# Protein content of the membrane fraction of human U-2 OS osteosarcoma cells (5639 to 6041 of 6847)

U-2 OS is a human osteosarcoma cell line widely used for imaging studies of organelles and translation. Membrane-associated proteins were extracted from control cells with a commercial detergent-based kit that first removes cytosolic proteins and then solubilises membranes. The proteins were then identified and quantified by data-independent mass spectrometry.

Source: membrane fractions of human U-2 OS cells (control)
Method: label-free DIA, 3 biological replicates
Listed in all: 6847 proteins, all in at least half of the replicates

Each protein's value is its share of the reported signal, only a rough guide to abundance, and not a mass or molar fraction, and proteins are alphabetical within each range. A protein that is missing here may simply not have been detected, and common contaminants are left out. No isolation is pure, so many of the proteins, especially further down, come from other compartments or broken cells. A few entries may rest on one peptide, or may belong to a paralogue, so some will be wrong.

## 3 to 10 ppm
ABCC5: known location: basolateral cell membrane and Golgi
ABHD13: known location: membrane
ACAD11: known location: peroxisome and mitochondrion
ACD: known location: nucleus and chromosome
ADAM9: known location: cell membrane and secreted
ADD2: known location: cytoplasm and cytoskeleton
ADO
AEN: known location: nucleus and nucleolus
AHCYL1: known location: endoplasmic reticulum and cytoplasm
AKAP11: known location: cytoplasm and cytoskeleton
AKR1C3: known location: cytoplasm
AKR1D1: known location: cytoplasm
ANGPTL3: known location: secreted and cell projection
ANKRD46: known location: membrane
ANKRD50: known location: endosome
AP1AR: known location: Golgi and late endosome
AP5M1: known location: cytoplasm and cytosol
AQP9: known location: cell membrane and basolateral cell membrane
ARAF
ARHGAP5: known location: cytoplasm and cell membrane
ARL6: known location: cell projection and cilium membrane
ARMC8: known location: nucleus and cytoplasm
ATF7IP: known location: nucleus
ATP6V0A4: known location: apical cell membrane and basolateral cell membrane
ATXN7L3B: known location: cytoplasm
B3GALNT2: known location: Golgi and endoplasmic reticulum
B3GALT6: known location: Golgi
B4GALT4: known location: Golgi and secreted
BAZ2A: known location: nucleus and nucleolus
BCL11B: known location: nucleus
BFSP2: known location: cell membrane and cytoplasm
BICD1: known location: Golgi
BMP10: known location: secreted
BMPR1A: known location: cell membrane and cell surface
BMPR2: known location: cell membrane
BNIP3L: known location: nucleus and endoplasmic reticulum
BPHL: known location: mitochondrion
BRI3: known location: lysosome and cytoplasm
BTBD18: known location: nucleus
C16orf54: known location: membrane
C1orf53
C1QL1: known location: secreted
C1RL: known location: secreted
C8orf88
C9orf72: known location: cytoplasm and nucleus
CAMK4: known location: cytoplasm and nucleus
CAPN7: known location: nucleus
CARD10: known location: cytoplasm
CASKIN2: known location: cytoplasm
CASP3: known location: cytoplasm
CBFB: known location: nucleus
CBR4: known location: mitochondrion
CC2D1A: known location: cytoplasm and nucleus
CCNQ
CDC20: known location: cytoplasm and cytoskeleton
CDK11B/CDK11A: known location: cytoplasm and nucleus
CDK16: known location: cytoplasm and cytoplasmic vesicle
CDR2
CDRT4
CENPS: known location: nucleus and chromosome
CENPT: known location: nucleus and chromosome
CEP131: known location: cytoplasm and cytoskeleton
CEP55: known location: cytoplasm and cytoskeleton
CEP76: known location: cytoplasm and cytoskeleton
CHCHD6: known location: mitochondrion
CHD8: known location: nucleus
CHMP2B: known location: cytoplasm and cytosol
CHMP4A: known location: cytoplasmic vesicle membrane and late endosome membrane
CHODL: known location: cytoplasm and membrane
CHSY1: known location: Golgi and secreted
CIAPIN1: known location: cytoplasm and nucleus
CIZ1: known location: nucleus
CKAP2L: known location: cytoplasm and cytoskeleton
CLASP2: known location: cytoplasm and cytoskeleton
CLEC3B: known location: secreted
CLSTN3: known location: postsynaptic cell membrane and endoplasmic reticulum
CNEP1R1: known location: nucleus and cytoplasm
CNOT2: known location: cytoplasm and nucleus
CNRIP1
CNTNAP3B/CNTNAP3: known location: membrane
COG1: known location: Golgi
COG6: known location: Golgi
COL5A3: known location: secreted and extracellular space
COPG2: known location: cytoplasm and cytosol
COQ4: known location: mitochondrion
CORO1A: known location: cytoplasm and cytoskeleton
CORO7: known location: Golgi and cytoplasmic vesicle
CRTC3: known location: nucleus and cytoplasm
CUEDC1
CWC25: known location: nucleus
CYB561: known location: cytoplasmic vesicle and secretory vesicle
CYP2J2: known location: endoplasmic reticulum and microsome membrane
CYSTM1: known location: membrane
DCK: known location: nucleus
DDHD1: known location: cytoplasm
DDR1: known location: cell membrane and secreted
DDR2: known location: cell membrane
DEPDC7
DFFA: known location: cytoplasm
DHDDS: known location: endoplasmic reticulum
DHFR: known location: mitochondrion and cytoplasm
DHX32: known location: nucleus and mitochondrion
DIAPH2: known location: cytoplasm and cytosol
DIP2C
DKK3: known location: secreted
DNAJB5
DNPH1: known location: cytoplasm and nucleus
DOCK5: known location: cytoplasm and cell membrane
DOCK6: known location: cytoplasm and perinuclear region
DPP10: known location: cell membrane
DUS2: known location: cytoplasm and endoplasmic reticulum
DUSP19
DVL3: known location: cytoplasm
ECD: known location: cytoplasm and nucleus
EFNA4: known location: cell membrane and secreted
EGLN1: known location: cytoplasm and nucleus
EHMT2: known location: nucleus and chromosome
EPCAM: known location: lateral cell membrane and cell junction
EPHX3: known location: microsome membrane
ERI1: known location: cytoplasm and nucleus
ETNK1: known location: cytoplasm
EVL: known location: cytoplasm and cytoskeleton
FADD: known location: cytoplasm
FAM107B
FAM8A1: known location: membrane
FANCB: known location: nucleus
FBN1: known location: secreted and extracellular space
FBXL12
FBXO27
FHDC1: known location: cell projection and cilium
FNBP1: known location: cytoplasm and cytoskeleton
FRAS1: known location: cell membrane
FUT4: known location: Golgi
GALNT4: known location: Golgi
GAPVD1: known location: membrane and endosome
GASK1A: known location: secreted and endoplasmic reticulum
GGT5: known location: membrane
GINM1: known location: membrane
GINS4: known location: nucleus and chromosome
GLMN
GMEB2: known location: nucleus and cytoplasm
GNAZ: known location: membrane
GOPC: known location: cytoplasm and Golgi
GP6: known location: cell membrane
GPATCH1
GPHN: known location: postsynaptic cell membrane and cell membrane
GPR39: known location: cell membrane
GRID1: known location: postsynaptic cell membrane
GTF2H3: known location: nucleus
HAUS3: known location: cytoplasm and cytoskeleton
HEATR5B: known location: cytoplasm and perinuclear region
HELLS: known location: nucleus
HEXIM1: known location: nucleus and cytoplasm
HGH1
HHATL: known location: endoplasmic reticulum
HHIPL2: known location: secreted
HIGD1A: known location: mitochondrion
HMGB3: known location: nucleus and chromosome
HMMR: known location: cell surface and cytoplasm
HMSD: known location: secreted
HSF1: known location: nucleus and cytoplasm
ICE1: known location: nucleus and cajal body
IDI2-AS1
IFIT5: known location: cell projection and ruffle membrane
IFITM3: known location: cell membrane and late endosome membrane
ILDR2: known location: endoplasmic reticulum and cell junction
INSR: known location: cell membrane and late endosome
IPO8: known location: cytoplasm and nucleus
IQSEC1: known location: cytoplasm and nucleus
IRS1: known location: cytoplasm and nucleus
KATNAL1: known location: cytoplasm and cytoskeleton
KCTD9
KDM5C: known location: nucleus
KLC4: known location: cytoplasm and cytoskeleton
KLF16: known location: nucleus
KLHDC3: known location: cytoplasm
KMT2A: known location: nucleus
KNOP1: known location: nucleus and nucleolus
KYNU: known location: cytoplasm and cytosol
LARP1B
LBH: known location: nucleus and cytoplasm
LHFPL2: known location: membrane
LIN54: known location: nucleus
LIPH: known location: secreted and cell membrane
LRRC41
LRRC7: known location: cytoplasm and postsynaptic density
LRSAM1: known location: cytoplasm
LTBP4: known location: secreted and extracellular space
LY6E: known location: cell membrane
MACROH2A2: known location: nucleus and chromosome
MAGI3: known location: cell membrane and cell junction
MAP4K5: known location: cytoplasm
MBD1: known location: nucleus and chromosome
MECP2: known location: nucleus
MED18: known location: nucleus
MED31: known location: nucleus
METTL8: known location: mitochondrion
MEX3D: known location: cytoplasm and nucleus
MGAT4B: known location: Golgi
MICA: known location: cell membrane and cytoplasm
MICB: known location: cell membrane
MLST8: known location: lysosome and cytoplasm
MLXIP: known location: cytoplasm and nucleus
MRPL30: known location: mitochondrion
MSL2: known location: nucleus and chromosome
MT-ATP8: known location: mitochondrion
MTMR6: known location: cytoplasm and endoplasmic reticulum
MYO19: known location: mitochondrion and cytoplasm
MYRF: known location: endoplasmic reticulum and nucleus
NAA30: known location: cytoplasm and nucleus
NBEAL1
NCDN: known location: cytoplasm and cytosol
NDUFA7: known location: mitochondrion
NDUFAF1: known location: mitochondrion
NEUROG3: known location: nucleus
NFIC: known location: nucleus
NMT2: known location: cytoplasm and membrane
NR4A3: known location: nucleus
NR5A1: known location: nucleus
NSMAF
NUDT6: known location: cytoplasm and nucleus
NUFIP2: known location: nucleus and cytoplasm
NXT1: known location: nucleus and cytoplasm
OARD1: known location: nucleus and nucleoplasm
OBSL1: known location: cytoplasm and cytoskeleton
OFD1: known location: cytoplasm and cytoskeleton
OGFR: known location: cytoplasm and nucleus
OPN1LW: known location: membrane
OR2A1: known location: cell membrane
OR4B1: known location: cell membrane
P2RY8: known location: cell membrane
PAAF1
PACC1: known location: cell membrane
PAQR4: known location: Golgi
PARVG: known location: cell junction and focal adhesion
PATZ1: known location: nucleus
PBRM1: known location: nucleus
PCLAF: known location: nucleus and cytoplasm
PCYT2
PDCD2L
PDCD4: known location: nucleus and cytoplasm
PDE10A: known location: cytoplasm and cytosol
PDXDC1
PEAK1: known location: cytoplasm and cytoskeleton
PEMT: known location: endoplasmic reticulum and mitochondrion
PGAP4: known location: Golgi
PHC3: known location: nucleus
PHF14: known location: nucleus and chromosome
PIAS4: known location: nucleus and pml body
PIN4: known location: nucleus and nucleolus
PLEKHA7: known location: cell junction and adherens junction
PLEKHF1: known location: nucleus and cytoplasm
PLXNA3: known location: cell membrane
PLXND1: known location: cell membrane and cell projection
PM20D2
PMS2: known location: nucleus
POLA1: known location: nucleus and cytoplasm
POLR1D: known location: nucleus and nucleolus
POLR2J/POLR2J2/POLR2J3: known location: nucleus
POLR2K: known location: nucleus and nucleolus
POMT2: known location: endoplasmic reticulum
PORCN: known location: endoplasmic reticulum
POU3F1: known location: nucleus
PPIP5K2: known location: cytoplasm and cytosol
PPP1R14A: known location: cytoplasm
PPP1R2B
PPP4R3C
PRAG1: known location: cytoplasm and cell junction
PREP: known location: cytoplasm
PRR22
PSMG1: known location: cytoplasm and endoplasmic reticulum
PTMA: known location: nucleus
PTPN13: known location: cytoplasm and cytoskeleton
PTPRS: known location: cell membrane and cell projection
QSOX1: known location: Golgi and secreted
RAD23A: known location: nucleus
RAD51AP1: known location: chromosome and nucleus
RAF1: known location: cytoplasm and cell membrane
RC3H1: known location: cytoplasm and p-body
RCC1: known location: nucleus and chromosome
REEP3: known location: endoplasmic reticulum
RERE: known location: nucleus
RFPL4A: known location: cytoplasm and nucleus
RHPN2: known location: cytoplasm and perinuclear region
RNASEL: known location: cytoplasm and mitochondrion
RND3: known location: Golgi
RNF144A: known location: cell membrane and cytoplasmic vesicle membrane
RNF220: known location: cytoplasm and nucleus
RP9: known location: nucleus
RPL36AL: known location: cytoplasm
RSU1
RUNX2: known location: nucleus and cytoplasm
RWDD4
SAMD9: known location: cytoplasm
SAV1: known location: nucleus and cytoplasm
SCARF2: known location: membrane
SDR42E2
SERPINB8: known location: cytoplasm
SETDB1: known location: nucleus and cytoplasm
SETX: known location: nucleus and nucleoplasm
SFMBT1: known location: nucleus
SFT2D3: known location: membrane
SH3PXD2A: known location: cytoplasm and cell projection
SHISA2: known location: endoplasmic reticulum
SHKBP1: known location: lysosome
SHROOM4: known location: cytoplasm and cytoskeleton
SIKE1: known location: cytoplasm
SLC16A2: known location: cell membrane and apical cell membrane
SLC19A1: known location: cell membrane and apical cell membrane
SLC23A2: known location: cell membrane
SLC25A16: known location: mitochondrion
SLC26A6: known location: cell membrane and apical cell membrane
SLC2A12: known location: cell membrane and endomembrane system
SLC36A1: known location: cell membrane and apical cell membrane
SLC37A1: known location: endoplasmic reticulum
SLC38A10: known location: membrane
SLC38A3: known location: cell membrane and basolateral cell membrane
SLC38A5: known location: cell membrane
SLC49A4: known location: lysosome
SLC8B1: known location: mitochondrion
SLC9A8: known location: Golgi and endosome
SLK: known location: cytoplasm
SLU7: known location: nucleus and cytoplasm
SMARCD1: known location: nucleus
SMS
SNORC: known location: membrane and cytoplasm
SNRNP27: known location: nucleus
SNX13: known location: early endosome membrane
SNX30: known location: early endosome membrane
SNX7: known location: early endosome membrane
SP7: known location: nucleus
SP9: known location: nucleus
SPAG7: known location: nucleus
SPAST: known location: membrane and endoplasmic reticulum
SPATA31D4: known location: membrane
SPP1: known location: secreted
SS18L1: known location: nucleus and chromosome
ST3GAL2: known location: Golgi and secreted
STEAP1: known location: endosome membrane and cell membrane
STX1B: known location: membrane and nucleus
SULT1A2: known location: cytoplasm
SYPL2: known location: membrane
SYT2: known location: cytoplasmic vesicle and secretory vesicle
SYT4: known location: cytoplasmic vesicle and secretory vesicle
TBC1D2B: known location: early endosome
TCF12: known location: nucleus
TFCP2: known location: nucleus
TGFBRAP1: known location: cytoplasm and early endosome
TGOLN2: known location: cell membrane and Golgi
THOP1: known location: cytoplasm
THYN1: known location: nucleus
TIMP3: known location: secreted and extracellular space
TLL2: known location: secreted
TMEFF2: known location: membrane and secreted
TMEM131L: known location: cell membrane and cytoplasm
TMEM143: known location: membrane
TMEM177: known location: mitochondrion
TMEM185B: known location: membrane
TMEM237: known location: membrane and cell projection
TOM1L2
TOP1: known location: nucleus and nucleolus
TRAF2: known location: cytoplasm
TRAPPC2/TRAPPC2B: known location: cytoplasm and perinuclear region
TRAPPC8: known location: Golgi
TRIQK: known location: endoplasmic reticulum
TRPC4AP: known location: cytoplasm and perinuclear region
TSNAX: known location: cytoplasm and perinuclear region
TSPYL1: known location: nucleus and nucleolus
TSPYL2: known location: nucleus and cytoplasm
TSTD1: known location: cytoplasm and perinuclear region
TTC12: known location: cytoplasm
TTC9C
TTF2: known location: cytoplasm and nucleus
TTPAL
TULP3: known location: nucleus and cell membrane
TXNDC11: known location: endoplasmic reticulum
UACA: known location: nucleus and cytoplasm
UBE2G1
UBE2H
UBE2O: known location: cytoplasm and nucleus
UBE2R2
UBE2Z: known location: cytoplasm and nucleus
UBE3A: known location: cytoplasm and nucleus
UCK2
UNG: known location: mitochondrion and nucleus
USP6NL: known location: Golgi and cytoplasmic vesicle
VN1R1: known location: cell membrane
VRK1: known location: nucleus and cytoplasm
WNK1: known location: cytoplasm and nucleus
ZBTB8OS
ZCRB1: known location: nucleus and nucleoplasm
ZDHHC13: known location: Golgi and cytoplasmic vesicle membrane
ZDHHC17: known location: Golgi and cytoplasmic vesicle membrane
ZFP91: known location: nucleus
ZFTRAF1: known location: cytoplasm and perinuclear region
ZFYVE21: known location: cell junction and focal adhesion
ZFYVE27: known location: recycling endosome membrane and endoplasmic reticulum
ZKSCAN1: known location: nucleus
ZNF280C: known location: nucleus
ZNF549: known location: nucleus
ZNF559: known location: nucleus
ZNF676/ZNF728: known location: nucleus
ZNHIT6